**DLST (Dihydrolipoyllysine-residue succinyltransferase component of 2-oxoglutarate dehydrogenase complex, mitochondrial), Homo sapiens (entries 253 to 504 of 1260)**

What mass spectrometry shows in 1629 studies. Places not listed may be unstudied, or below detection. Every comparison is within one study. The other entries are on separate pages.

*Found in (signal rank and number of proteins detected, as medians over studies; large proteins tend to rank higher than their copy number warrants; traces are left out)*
- HCC1937 cells	rank 470 of 4100 (1 study)
- muscle-tendon tissue	rank 410 of 3000 (1 study)
- frontal cortex	rank 440 of 3500 (6 studies, 320 to 950)
- breast tumor	rank 420 of 3200 (9 studies, middle half 310 to 630)
- exocrine pancreas	rank 570 of 5800 (2 studies, 440 to 700)
- coronary artery	rank 220 of 880 (1 study)
- liver endothelial cells	rank 690 of 8400 (1 study)
- astrocytes	rank 470 of 4000 (3 studies, 400 to 570)
- imBMEP-A cells	rank 440 of 3500 (1 study)
- DAOY cells	rank 580 of 5900 (2 studies, 560 to 590)
- JHOC-5 cells	rank 630 of 6900 (2 studies, 430 to 830)
- pancreatic tumor epithelium	rank 430 of 3200 (1 study)
- ReN-derived astrocytes	rank 370 of 2300 (1 study)
- JeKo-1 cells	rank 570 of 5500 (1 study)
- intrahepatic cholangiocarcinoma cell lines	rank 400 of 2700 (1 study)
- H460 cells	rank 530 of 4800 (2 studies, 500 to 570)
- prostate cancer organoids	rank 650 of 7100 (1 study)
- HepG2 cells	rank 590 of 5800 (21 studies, middle half 460 to 780)
- jejunal enteroids	rank 640 of 6700 (1 study)
- A549-hACE2 cells (Homo sapiens with Severe acute respiratory syndrome coronavirus 2)	rank 640 of 6700 (1 study)
- mammary xenograft tumor (Homo sapiens with Mus musculus)	rank 700 of 8100 (1 study)
- Merkel cell carcinoma xenograft tumor (Homo sapiens with Mus musculus)	rank 800 of 11000 (1 study)
- podocytes	rank 400 of 2700 (2 studies, 250 to 550)
- bone marrow stromal cells	rank 410 of 2800 (2 studies, 340 to 490)
- A549-hACE2 cells	rank 640 of 6700 (1 study)
- Huh7 cells (Homo sapiens with SARS coronavirus)	rank 630 of 6500 (1 study)
- HK-2 cells (Homo sapiens with Severe acute respiratory syndrome coronavirus 2)	rank 510 of 4300 (1 study)
- ABC-1 cells	rank 450 of 3300 (1 study)
- cultured cancer cells	rank 720 of 8300 (1 study)
- K029A cells	rank 640 of 6600 (1 study)
- 92-1 cells	rank 430 of 2900 (1 study)
- blood outgrowth endothelial cells	rank 720 of 8300 (1 study)
- NIH:OVCAR-3 cells	rank 550 of 4900 (1 study)
- pelvis	rank 580 of 5400 (1 study)
- peripheral blood mononuclear cells	rank 610 of 5900 (5 studies, 63 to 850)
- OCI-Ly1 cells	rank 700 of 7900 (1 study)
- lung alveoli	rank 330 of 1700 (1 study)
- OECM-1 cells	rank 650 of 6700 (1 study)
- AMO-1 cells	rank 500 of 3900 (2 studies, 460 to 540)
- OMM2.3 cells	rank 460 of 3300 (1 study)
- HD-MB03 cells	rank 530 of 4300 (2 studies, 240 to 820)
- cerebellar cortex	rank 270 of 1100 (2 studies, 220 to 330)
- cardiac endothelial cells	rank 740 of 8400 (1 study)
- colon	rank 480 of 3500 (10 studies, middle half 360 to 590)
- femoral artery	rank 490 of 3600 (1 study)
- embryonic stem cells	rank 680 of 7100 (6 studies, 480 to 2200)
- CD34+ hematopoietic stem/progenitor cells	rank 680 of 7000 (1 study)
- MEG-01 cells	rank 690 of 7300 (2 studies, 290 to 1100)
- CuFi-5 cells	rank 490 of 3700 (1 study)
- glomeruli	rank 510 of 3800 (2 studies, 340 to 670)
- paraganglioma	rank 480 of 3500 (1 study)
- cholangiocytes	rank 710 of 7500 (1 study)
- dermal fibroblasts	rank 600 of 5300 (10 studies, middle half 430 to 700)
- parietal cortex	rank 500 of 3700 (1 study)
- lung adenocarcinoma cells	rank 620 of 5600 (3 studies, 140 to 1900)
- SW48 cells	rank 480 of 3400 (1 study)
- CD8+ T cells	rank 400 of 2400 (4 studies, 320 to 490)
- medulla oblongata	rank 450 of 2900 (1 study)
- VCaP cells	rank 650 of 6300 (2 studies, 540 to 770)
- melanoma	rank 710 of 7300 (3 studies, 500 to 1700)
- U-87 MG cells	rank 590 of 5200 (4 studies, 350 to 1200)
- SW1463 cells	rank 770 of 8600 (1 study)
- ileum	rank 490 of 3500 (1 study)
- MCF10A cells	rank 480 of 3400 (11 studies, middle half 440 to 580)
- bone marrow	rank 520 of 3800 (2 studies, 410 to 620)
- dorsolateral prefrontal cortex	rank 440 of 2800 (1 study)
- Tig120 fibroblasts	rank 490 of 3500 (1 study)
- meibomian gland carcinoma cells	rank 510 of 3800 (1 study)
- liver sinusoidal endothelial cells	rank 690 of 6800 (1 study)
- SK-N-SH cells (Homo sapiens with Japanese encephalitis virus)	rank 470 of 3200 (1 study)
- 22Rv1 cells	rank 600 of 5100 (9 studies, middle half 390 to 730)
- visceral adipose tissue	rank 400 of 2300 (3 studies, 380 to 610)
- SH-SY5Y cells	rank 720 of 7100 (15 studies, middle half 580 to 860)
- lung endothelial cells	rank 780 of 8500 (1 study)
- brain endothelial cells	rank 780 of 8500 (1 study)
- conventional CD4+ T cells	rank 460 of 3000 (1 study)
- CD8+ T cell clones	rank 460 of 2800 (1 study)
- amniotic fluid cells	rank 440 of 2700 (1 study)
- fibroblasts	rank 650 of 5700 (6 studies, 310 to 1200)
- endothelial colony forming cells	rank 780 of 8300 (1 study)
- ventricular zone	rank 440 of 2600 (1 study)
- SK-N-SH cells (Homo sapiens with Severe acute respiratory syndrome coronavirus 2)	rank 580 of 4600 (1 study)
- HCC827 cells	rank 580 of 4500 (2 studies, 450 to 700)
- fibroblasts (Homo sapiens with Human betaherpesvirus 5)	rank 710 of 6900 (1 study)
- spinal cord	rank 250 of 820 (1 study)
- ML-2 cells	rank 660 of 5800 (1 study)
- CD4+CCR6+ T cells	rank 610 of 5000 (1 study)
- SK-N-SH cells (Homo sapiens with West Nile virus)	rank 490 of 3200 (1 study)
- cerebellum	rank 530 of 3700 (5 studies, 190 to 1000)
- pluripotent stem cells	rank 650 of 5600 (1 study)
- NCI-H1975 cells	rank 640 of 5500 (2 studies, 620 to 670)
- A549 cells	rank 680 of 6200 (33 studies, middle half 530 to 840)
- H1944 cells	rank 450 of 2700 (1 study)
- regulatory T cells	rank 480 of 3100 (1 study)
- duodenum	rank 320 of 1300 (2 studies, 230 to 400)
- ME-1 cells	rank 660 of 5800 (1 study)
- monocyte-derived macrophages	rank 540 of 3900 (10 studies, middle half 360 to 740)
- bile duct	rank 460 of 2800 (2 studies, 430 to 490)
- kidney endothelial cells	rank 800 of 8500 (1 study)
- colon organoids	rank 500 of 3300 (3 studies, 220 to 960)
- MD55A3 cells	rank 760 of 7700 (1 study)
- trophectoderm stem cells	rank 480 of 3000 (1 study)
- honeycomb cyst airway	rank 520 of 3500 (1 study)
- DKFZ-BT40 cells	rank 660 of 5600 (1 study)
- colorectal tumor	rank 560 of 4000 (5 studies, 380 to 890)
- colon mucosa	rank 540 of 3700 (4 studies, 450 to 760)
- glioma stem cells	rank 740 of 7000 (3 studies, 580 to 900)
- HBLAK cells	rank 430 of 2400 (1 study)
- NCI-H23 cells	rank 650 of 5400 (2 studies, 200 to 1100)
- pancreatic tumor	rank 640 of 5100 (4 studies, 610 to 1300)
- SCC13 cells	rank 590 of 4400 (1 study)
- placenta	rank 360 of 1600 (3 studies, 140 to 640)
- skin organoid epidermis	rank 750 of 7100 (1 study)
- Hs 578T cells	rank 680 of 5800 (1 study)
- amygdala	rank 370 of 1700 (1 study)
- A549 cells (Homo sapiens with Influenza A virus)	rank 760 of 7100 (4 studies, 490 to 820)
- MelJuSo cells	rank 640 of 5000 (2 studies, 520 to 760)
- intestinal epithelial cell monolayers	rank 670 of 5500 (1 study)
- macrophages	rank 540 of 3600 (2 studies, 370 to 720)
- urothelial tumor cells	rank 550 of 3700 (1 study)
- pancreatic β-like cell spheroids	rank 440 of 2400 (1 study)
- 143B cells	rank 610 of 4500 (1 study)
- SKOV3-IP1 cells	rank 720 of 6300 (1 study)
- lentoid bodies	rank 850 of 8700 (1 study)
- 293T cells (Homo sapiens with Severe acute respiratory syndrome coronavirus 2)	rank 800 of 7600 (1 study)
- trigeminal ganglion	rank 440 of 2300 (1 study)
- lymphoma cell lines	rank 880 of 9100 (1 study)
- HAP1 cells	rank 770 of 7000 (12 studies, middle half 720 to 980)
- SK-N-BE(2) cells	rank 750 of 6600 (2 studies, 680 to 820)
- skeletal muscle myotubes	rank 540 of 3400 (2 studies, 530 to 550)
- BE(2)-C cells	rank 680 of 5400 (2 studies, 560 to 810)
- LPS141 cells	rank 760 of 6600 (1 study)
- THP-1 macrophages (Homo sapiens with Vaccinia virus)	rank 790 of 7200 (1 study)
- NB1 cells	rank 850 of 8300 (2 studies, 600 to 1100)
- HepAD38 cells	rank 620 of 4400 (1 study)
- brain parenchyma	rank 220 of 570 (1 study)
- WM239A cells	rank 790 of 7200 (1 study)
- RD cells	rank 820 of 7700 (2 studies, 610 to 1000)
- HPAF-II cells	rank 490 of 2700 (3 studies, 370 to 510)
- skin-derived mast cells	rank 600 of 4100 (1 study)
- CaOV3 cells	rank 670 of 5000 (1 study)
- LNCaP AI cells	rank 770 of 6700 (1 study)
- AML cells	rank 720 of 5800 (4 studies, 150 to 2200)
- bone marrow leukemic blasts	rank 440 of 2200 (1 study)
- neural stem cells	rank 860 of 8400 (2 studies, 670 to 1100)
- pancreatic stellate cells	rank 500 of 2800 (2 studies, 470 to 520)
- giant cell tumor of bone cells	rank 800 of 7000 (1 study)
- OVCAR-8 cells	rank 740 of 6000 (3 studies, 650 to 1300)
- SW620 cells	rank 680 of 5000 (6 studies, 490 to 810)
- T cells	rank 580 of 3700 (7 studies, 440 to 1500)
- monocytes (Homo sapiens with Zika virus)	rank 510 of 2800 (1 study)
- CHLA-266 cells	rank 500 of 2700 (1 study)
- AC16 cells (Homo sapiens with Severe acute respiratory syndrome coronavirus 2)	rank 630 of 4400 (1 study)
- iPSC-derived podocytes	rank 560 of 3400 (1 study)
- iPSC-derived myoblasts	rank 730 of 5700 (1 study)
- KURAMOCHI cells	rank 680 of 5100 (1 study)
- melanoma tumor	rank 500 of 2700 (1 study)
- coronary artery smooth muscle cells	rank 580 of 3600 (2 studies, 540 to 620)
- PC-3 cells	rank 730 of 5800 (10 studies, middle half 450 to 840)
- lung tumor	rank 660 of 4700 (5 studies, 410 to 1000)
- AsPC-1 cells	rank 610 of 4000 (3 studies, 540 to 890)
- organotypic epidermis	rank 790 of 6700 (1 study)
- iPSC-derived endothelial cells	rank 800 of 6700 (1 study)
- BEAS-2B cells	rank 490 of 2500 (3 studies, 350 to 760)
- MCF7 cells	rank 610 of 4000 (38 studies, middle half 470 to 910)
- cerebral organoids	rank 710 of 5400 (9 studies, middle half 590 to 940)
- HT-1080 cells	rank 690 of 5000 (5 studies, 580 to 880)
- KM12 cells	rank 720 of 5500 (2 studies, 430 to 1000)
- NCH82 cells	rank 500 of 2600 (1 study)
- sweat	rank 300 of 920 (2 studies, 290 to 300)
- hTERT-BJ-5ta fibroblasts	rank 470 of 2300 (1 study)
- SW480 cells	rank 780 of 6500 (9 studies, middle half 450 to 810)
- HGEK-16 gingival keratinocytes (Homo sapiens with Aggregatibacter aphrophilus with Aggregatibacter actinomycetemcomitans)	rank 560 of 3300 (1 study)
- pancreatic ductal adenocarcinoma xenograft (Homo sapiens with Mus musculus)	rank 520 of 2800 (1 study)
- sperm	rank 500 of 2600 (9 studies, middle half 410 to 970)
- keratinocytes	rank 630 of 4100 (6 studies, 340 to 970)
- amnion	rank 450 of 2100 (1 study)
- glomerulus	rank 420 of 1800 (5 studies, 200 to 710)
- HGEK-16 gingival keratinocytes (Homo sapiens with Aggregatibacter actinomycetemcomitans)	rank 570 of 3300 (1 study)
- A549 cells (Homo sapiens with Human adenovirus C serotype 5)	rank 740 of 5600 (1 study)
- cardiac fibroblasts	rank 560 of 3200 (2 studies, 510 to 600)
- brainstem organoids	rank 540 of 3000 (1 study)
- retina	rank 630 of 4100 (2 studies, 620 to 650)
- OKF6/TERT1 cells	rank 640 of 4100 (1 study)
- stem cell-derived cerebral organoids	rank 740 of 5600 (1 study)
- Panc 10.05 cells	rank 740 of 5500 (1 study)
- A549 cells (Homo sapiens with Influenza B virus)	rank 730 of 5300 (1 study)
- epithelium overlying fibroblastic foci	rank 500 of 2500 (1 study)
- hESC-derived organoids	rank 850 of 7200 (1 study)
- coronary artery endothelial cells	rank 630 of 3900 (4 studies, 500 to 760)
- high-grade glioma	rank 590 of 3500 (2 studies, 580 to 600)
- HUVEC	rank 780 of 6000 (7 studies, 400 to 980)
- iPSC-derived cortical neurons	rank 740 of 5500 (2 studies, 610 to 880)
- KM12L4a cells	rank 760 of 5600 (1 study)
- 451Lu cells	rank 640 of 4000 (1 study)
- KMS-34 cells	rank 690 of 4700 (1 study)
- iPSC-derived dopaminergic neurons	rank 950 of 8800 (1 study)
- A549-ACE2 cells (Homo sapiens with Severe acute respiratory syndrome-related coronavirus)	rank 770 of 5700 (1 study)
- COR-L24 cells	rank 940 of 8500 (1 study)
- THP-1 cells (Homo sapiens with Semliki Forest virus)	rank 710 of 4900 (1 study)
- esophagus	rank 590 of 3400 (5 studies, 440 to 880)
- KGN cells	rank 650 of 4100 (3 studies, 510 to 650)
- hepatocyte-like cells	rank 580 of 3300 (1 study)
- breast lobules	rank 310 of 900 (1 study)
- blood platelets	rank 520 of 2600 (4 studies, 490 to 640)
- SQ20B cells	rank 580 of 3200 (1 study)
- olfactory neuroepithelial cells	rank 560 of 2900 (1 study)
- testicular peritubular cells	rank 520 of 2600 (2 studies, 460 to 580)
- renal proximal tubular epithelial cells	rank 890 of 7500 (1 study)
- OPM-2 cells	rank 930 of 8100 (1 study)
- BeWo b30 cells	rank 660 of 4000 (1 study)
- KG-1a cells	rank 800 of 6000 (1 study)
- CFPAC-1 cells	rank 480 of 2200 (2 studies, 460 to 500)
- glioblastoma	rank 610 of 3400 (8 studies, middle half 510 to 690)
- osteoblasts	rank 870 of 7100 (1 study)
- luminal progenitor cells	rank 790 of 5800 (1 study)
- stool	rank 200 of 370 (1 study)
- MCF7-TR cells	rank 370 of 1300 (1 study)
- iPSC-derived skeletal muscle cells	rank 360 of 1200 (1 study)
- neurons	rank 790 of 5800 (1 study)
- MCF7 and T47D cells	rank 900 of 7400 (1 study)
- WI-38 cells	rank 520 of 2500 (1 study)
- umbilical cord blood	rank 490 of 2200 (1 study)
- naive B cells	rank 600 of 3300 (2 studies, 480 to 720)
- dermal lymphatic endothelial cells	rank 720 of 4600 (1 study)
- A2780 cells	rank 820 of 6100 (4 studies, 740 to 950)
- Ewing sarcoma xenograft tumors (Homo sapiens with Mus musculus)	rank 790 of 5600 (1 study)
- osteosarcoma cells	rank 890 of 7100 (1 study)
- QH cells	rank 630 of 3500 (1 study)
- fibroblasts (Homo sapiens with human cytomegalovirus)	rank 860 of 6600 (1 study)
- renal proximal tubular epithelial cells (Homo sapiens with BK polyomavirus)	rank 920 of 7500 (1 study)
- RKO cells	rank 770 of 5200 (9 studies, middle half 660 to 830)
- A673 cells	rank 820 of 5900 (2 studies, 760 to 880)
- small airway	rank 540 of 2600 (1 study)
- sural nerve	rank 320 of 920 (1 study)
- iPSC-derived midbrain progenitor cells	rank 870 of 6700 (1 study)
- A375 cells	rank 810 of 5800 (15 studies, middle half 520 to 1000)
- iPSC-derived cardiomyocyte differentiation culture	rank 710 of 4400 (1 study)
- Ewing sarcoma cells	rank 920 of 7300 (1 study)
- cortical neurons	rank 500 of 2200 (1 study)
- intestine	rank 530 of 2400 (2 studies, 140 to 910)
- HEL cells	rank 800 of 5500 (1 study)
- HGEK-16 gingival keratinocytes (Homo sapiens with Aggregatibacter aphrophilus)	rank 620 of 3300 (1 study)
- MIA PaCa-2 cells	rank 770 of 5100 (13 studies, middle half 620 to 1100)
- T-REx-293 cells	rank 910 of 7100 (2 studies, 770 to 1100)
- lung	rank 600 of 3100 (11 studies, middle half 450 to 800)
- hTERT RPE-1 cells	rank 920 of 7100 (3 studies, 810 to 1100)
- HMy2.C1R cells	rank 950 of 7700 (1 study)
- cervical squamous cell carcinoma cells	rank 860 of 6300 (1 study)
- THP-1 cells	rank 720 of 4400 (20 studies, middle half 600 to 880)
- placenta barrier model	rank 910 of 7000 (1 study)
- HPNE cells	rank 770 of 4900 (1 study)